**CGNL1 – Uncharacterized protein in Gallus gallus [E1BYS5]**

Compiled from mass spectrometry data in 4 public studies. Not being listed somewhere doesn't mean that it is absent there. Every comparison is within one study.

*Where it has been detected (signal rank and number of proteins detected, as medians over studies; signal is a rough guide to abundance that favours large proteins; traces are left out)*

bursa of Fabricius (Gallus gallus with Reticuloendotheliosis virus)  #3000 of 5600 (1 study)
liver  #3300 of 5300 (1 study)
midbrain  #3800 of 5800 (1 study)

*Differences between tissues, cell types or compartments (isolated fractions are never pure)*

Gallus gallus embryo cells | migrasomes (collagen) vs cell body | 1.4x lower (n=3)
Gallus gallus embryo cells | migrasomes (trypsin) vs cell body | 1.4x lower (n=2)